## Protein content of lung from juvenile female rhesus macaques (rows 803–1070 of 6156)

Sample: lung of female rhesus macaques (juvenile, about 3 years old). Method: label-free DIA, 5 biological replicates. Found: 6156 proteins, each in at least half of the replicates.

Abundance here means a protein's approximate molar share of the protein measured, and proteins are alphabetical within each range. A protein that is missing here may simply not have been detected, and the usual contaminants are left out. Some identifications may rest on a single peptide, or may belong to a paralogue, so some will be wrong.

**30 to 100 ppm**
- A0A1D5Q088
- A0A1D5Q0B2
- A0A1D5Q0D8
- A0A1D5Q0P6
- A0A1D5Q2R6 (Purine rich element binding protein A)
- A0A1D5Q490
- A0A1D5Q8V1
- A0A1D5Q9M8
- A0A1D5QB27
- A0A1D5QBF8
- A0A1D5QDE4
- A0A1D5QES7
- A0A1D5QF56
- A0A1D5QGZ9
- A0A1D5QHI0
- A0A1D5QIE6
- A0A1D5QJ12
- A0A1D5QJQ3
- A0A1D5QKX0
- A0A1D5QLQ2
- A0A1D5QN88
- A0A1D5QNC7
- A0A1D5QNY9
- A0A1D5QPG0
- A0A1D5QQM1
- A0A1D5QVJ3
- A0A1D5R4Q7
- A0A1D5R8E2
- A0A1D5RD66
- A0A1D5RGV1
- A0A1D5RJI4
- A0A1D5RKP9
- A0A1D5RL55
- ABCD3 (ATP-binding cassette sub-family D member 3)
- ABHD14B (Putative protein-lysine deacylase ABHD14B)
- ACO1 (Cytoplasmic aconitate hydratase)
- ACTR1A (Actin related protein 1A)
- ADA (Adenosine deaminase)
- ADD3 (Gamma-adducin isoform a)
- ADK (Adenosine kinase)
- AHRR (Programmed cell death protein 6)
- AK2 (Adenylate kinase 2, mitochondrial)
- AK3 (Adenylate kinase 3)
- AKAP12 (A-kinase anchor protein 12 isoform 2)
- ALDH6A1 (Methylmalonate-semialdehyde/malonate-semialdehyde dehydrogenase [acylating], mitochondrial)
- AMBP (Protein AMBP)
- ANK1 (Ankyrin-1)
- ANP32A (Acidic leucine-rich nuclear phosphoprotein 32 family member)
- ANP32B (Acidic leucine-rich nuclear phosphoprotein 32 family member)
- AP2A1 (AP-2 complex subunit alpha)
- AP2A2 (AP-2 complex subunit alpha)
- AP2M1 (AP-2 complex subunit mu)
- AP2S1 (AP-2 complex subunit sigma)
- APCS (Pentraxin family member)
- APOA1BP (NAD(P)H-hydrate epimerase)
- APOC1B (Apolipoprotein C-I, basic form)
- APPL1 (DCC-interacting protein 13-alpha)
- ARHGDIA (Rho GDP-dissociation inhibitor 1)
- ARL8A (ADP-ribosylation factor-like protein 8A)
- ATIC (Bifunctional purine biosynthesis protein ATIC)
- ATP5E (ATP synthase F1 subunit epsilon)
- ATP5F1 (ATP synthase subunit b)
- ATP5I (ATP synthase F(0) complex subunit e, mitochondrial)
- ATP5PF (ATP synthase peripheral stalk subunit F6, mitochondrial)
- ATP6V1A (V-type proton ATPase catalytic subunit A)
- ATP6V1G1 (V-type proton ATPase subunit G)
- BCAP31 (B-cell receptor-associated protein)
- C4BPA (C4b-binding protein alpha chain)
- C9 (Complement component C9)
- CACYBP (Calcyclin-binding protein)
- CARHSP1 (Calcium-regulated heat-stable protein 1)
- CAST (Calpastatin)
- CCT2 (T-complex protein 1 subunit beta)
- CCT4 (T-complex protein 1 subunit delta)
- CD14 (Monocyte differentiation antigen CD14)
- CD55 (Complement decay-accelerating factor)
- CFL2 (Cofilin-2)
- CKB (Creatine kinase B-type)
- CLEC3B (C-type lectin domain family 3 member B)
- CLIC2 (Chloride intracellular channel protein 2)
- CLIC3 (Chloride intracellular channel protein)
- CLTCL1 (Clathrin heavy chain)
- COPA (Coatomer subunit alpha)
- COTL1 (Coactosin-like protein)
- CPNE3 (Copine-3)
- CRIP1 (Cysteine-rich protein 1)
- CRISP3 (Cysteine rich secretory protein 3)
- CRK (Adapter molecule crk isoform b)
- CYC1 (Cytochrome c1, heme protein, mitochondrial)
- CYFIP1 (Cytoplasmic FMR1-interacting protein 1 isoform a)
- DARS1 (Aspartate--tRNA ligase, cytoplasmic)
- DDB1 (DNA damage-binding protein 1)
- DDX1 (ATP-dependent RNA helicase)
- DDX3X (RNA helicase)
- DLD (Dihydrolipoyl dehydrogenase)
- drb1 (MHC class II antigen)
- ECI1 (Enoyl-CoA delta isomerase 1, mitochondrial)
- EGK_01392 (Farnesyl pyrophosphate synthase)
- EGK_01715 (Specifically androgen-regulated gene protein)
- EGK_02871 (Small ribosomal subunit protein eS10)
- EGK_03985 (Transmembrane protein 43)
- EGK_04990 (Protein phosphatase 1 regulatory subunit 7)
- EGK_05656 (Sulfotransferase)
- EGK_06529 (Tripeptidyl-peptidase 1)
- EGK_07163 (CLIC N-terminal domain-containing protein)
- EGK_10413 (Peptidyl-prolyl cis-trans isomerase)
- EGK_10517 (Cytochrome c oxidase subunit 7A1, mitochondrial)
- EGK_10683 (Hormone-sensitive lipase)
- EGK_11631 (Hepatocyte growth factor-like protein)
- EGK_12054 (Coatomer subunit beta')
- EGK_12465 (Periplakin)
- EGK_12791 (Carboxylic ester hydrolase)
- EGK_14422 (Tubulin beta chain)
- EGK_14738 (Complement factor B)
- EGK_14800 (High mobility group protein HMG-I/HMG-Y)
- EGK_14818 (Ribosomal protein)
- EGK_17531 (Disintegrin and metalloproteinase domain-containing protein 10)
- EGK_18107 (Bromodomain adjacent to zinc finger domain protein 1A)
- EGK_18824 (Glutathione reductase)
- EGK_19692 (Pulmonary surfactant-associated protein D)
- EGK_20021 (ADP-ribosylation factor-like protein 3)
- EGK_20210 (Enoyl-CoA hydratase, mitochondrial)
- EGK_21185 (NAD(P) transhydrogenase, mitochondrial)
- ENAH (Protein enabled homolog)
- EPX (Eosinophil peroxidase)
- ERICH3 (Quinone oxidoreductase)
- ERLIN2 (Erlin)
- ESAM (Endothelial cell-selective adhesion molecule)
- ESYT1 (Extended synaptotagmin-1)
- ETFA (Electron transfer flavoprotein subunit alpha)
- ETHE1 (Persulfide dioxygenase ETHE1, mitochondrial)
- F1D882 (Anti-quaternary epitope monoclonal antibody heavy chain)
- F6RSH7
- F6SSZ5
- F6XPQ9
- F6ZCC4
- F7G702
- F7GF13
- F7GKI2
- F7GX71
- F7HHF9 (26S proteasome regulatory subunit 4)
- F7HQD3
- F7HRV7
- FBL (Fibrillarin)
- FHIP1A (FHF complex subunit HOOK interacting protein 1A)
- FIS1 (Claudin)
- FLOT1 (Flotillin)
- FMOD (Fibromodulin)
- FYN (Tyrosine-protein kinase)
- G7NSK0
- GALM (Aldose 1-epimerase)
- GMFB (Glia maturation factor)
- GMFG (Glia maturation factor)
- GNAI3 (G protein subunit alpha i3)
- GOT1 (Aspartate aminotransferase)
- H1-10 (H1.10 linker histone)
- HEBP1 (Heme-binding protein 1)
- HINT1 (Histidine triad nucleotide-binding protein 1)
- HK2 (Hexokinase-2)
- HNRNPA0 (Heterogeneous nuclear ribonucleoprotein A0)
- HNRNPA1 (Heterogeneous nuclear ribonucleoprotein A1 isoform b)
- HNRNPF (Heterogeneous nuclear ribonucleoprotein F)
- HPCAL1 (Hippocalcin-like protein 1)
- HSD17B10 (3-hydroxyacyl-CoA dehydrogenase type-2)
- HSD17B4 (Peroxisomal multifunctional enzyme type 2)
- IL1RN (Interleukin-1)
- ILF3 (Interleukin enhancer binding factor 3)
- ITIH2 (Inter-alpha-trypsin inhibitor heavy chain 2)
- KIF5B (Kinesin-like protein)
- KPNB1 (Importin subunit beta-1)
- LAMC2 (Laminin subunit gamma-2)
- LMAN2 (Lectin, mannose binding 2)
- LOC702046 (Serpin B6)
- LOC703365 (Heterogeneous nuclear ribonucleoprotein H2)
- LOC708660 (Ubiquinol-cytochrome c reductase hinge protein)
- LOC711690 (Prostaglandin reductase 1)
- LOC719235 (Napsin-A)
- LOC719242 (Large ribosomal subunit protein eL20)
- LPCAT1 (Lysophosphatidylcholine acyltransferase 1)
- LYPLA1 (Acyl-protein thioesterase 1)
- Mamu-DRB (MHC class II antigen)
- MAP3K3 (mitogen-activated protein kinase kinase kinase)
- MAPK3 (Mitogen-activated protein kinase)
- MAT2A (S-adenosylmethionine synthase)
- MATR3 (Matrin-3)
- MCAM (Cell surface glycoprotein MUC18)
- MTHFD1 (C-1-tetrahydrofolate synthase, cytoplasmic)
- MTPN (Myotrophin)
- NAPA (Alpha-soluble NSF attachment protein)
- NDRG1 (N-myc downstream regulated 1)
- NIBAN2 (Protein Niban 2)
- NIT2 (Omega-amidase NIT2)
- NME3 (Nucleoside diphosphate kinase)
- NPEPPS (Aminopeptidase)
- NPTN (Neuroplastin)
- OLFML1 (Olfactomedin like 1)
- OMA1 (Tumor-associated calcium signal transducer 2)
- PA2G4 (Proliferation-associated protein 2G4)
- PAFAH1B3 (Platelet-activating factor acetylhydrolase IB subunit alpha1)
- PAPSS1 (Bifunctional 3'-phosphoadenosine 5'-phosphosulfate synthase 1)
- PGRMC2 (Membrane-associated progesterone receptor component 2)
- PLBD1 (Phospholipase B-like)
- PLS1 (Plastin 1)
- PPM1F (Protein phosphatase 1F)
- PPP1R8 (Syntaxin-12)
- PRKACB (cAMP-dependent protein kinase)
- PRKCSH (Glucosidase 2 subunit beta)
- PRKDC (DNA-dependent protein kinase catalytic subunit)
- PRPS1 (Ribose-phosphate pyrophosphokinase 1)
- PSMA3 (Proteasome subunit alpha type)
- PSMA5 (Proteasome subunit alpha type)
- PSMA7 (Proteasome subunit alpha type)
- PSMB2 (Proteasome subunit beta)
- PSMC4 (26S proteasome regulatory subunit 6B)
- PSMC5 (26S proteasome regulatory subunit 8)
- PTGIS (Prostacyclin synthase)
- RAB3D (Ras-related protein Rab-3)
- RAB6A (small monomeric GTPase)
- RAP1A (small monomeric GTPase)
- RBM8A (RNA-binding protein 8A)
- RPL10 (Ribosomal protein L10)
- RPL23 (Large ribosomal subunit protein uL14)
- RPL3 (60S ribosomal protein L3)
- RPL32 (Ribosomal protein L32)
- RPL5 (Large ribosomal subunit protein uL18)
- RPN2 (Dolichyl-diphosphooligosaccharide--protein glycosyltransferase subunit 2)
- RPS11 (Small ribosomal subunit protein uS17)
- RTCB (RNA-splicing ligase RtcB homolog)
- SAMD9 (Sterile alpha motif domain containing 9)
- SAR1B (small monomeric GTPase)
- SARS1 (Serine--tRNA ligase, cytoplasmic)
- SCARB2 (Scavenger receptor class B member 2)
- SCEL (Sciellin)
- SDHA (Succinate dehydrogenase [ubiquinone] flavoprotein subunit, mitochondrial)
- SEPTIN10 (Septin 10)
- SF3B3 (Splicing factor 3B subunit 3)
- SFTPC (Surfactant protein C)
- SLC25A3 (Solute carrier family 25 member 3)
- SLCO2A1 (Solute carrier organic anion transporter family member)
- SNRPD2 (Small nuclear ribonucleoprotein Sm D2)
- SNTB1 (Beta-1-syntrophin)
- SNX2 (Sorting nexin-2)
- SORBS1 (Sorbin and SH3 domain-containing protein 1 isoform 6)
- SSR1 (Translocon-associated protein subunit alpha)
- ST13 (ST13 Hsp70 interacting protein)
- STRBP (Spermatid perinuclear RNA-binding protein)
- SUB1 (Activated RNA polymerase II transcriptional coactivator p15)
- SURF4 (Surfeit locus protein 4)
- TAPBP (Tapasin)
- TARDBP (TAR DNA-binding protein 43)
- TIMM9 (Mitochondrial import inner membrane translocase subunit)
- TJP2 (Tight junction protein 2)
- TMED10 (Transmembrane emp24 domain-containing protein 10)
- TMEM198 (Transmembrane protein 198)
- TMOD1 (Tropomodulin 1)
- TNC (Tenascin)
- TPD52L2 (Tumor protein D54 isoform a)
- TRIM28 (Transcription intermediary factor 1-beta)
- TUBA4A (Tubulin alpha chain)
- TXNDC5 (Thioredoxin domain-containing protein 5)
- UBE2I (Ubiquitin conjugating enzyme E2 I)
- UFM1 (Ubiquitin-fold modifier 1)
- UGP2 (UTP--glucose-1-phosphate uridylyltransferase)
- USP5 (Ubiquitin carboxyl-terminal hydrolase)
- UTRN (Utrophin)
- VAPA (Vesicle-associated membrane protein-associated protein A)
- VPS4A (Beta-2-syntrophin)
- YWHAH (14-3-3 protein eta)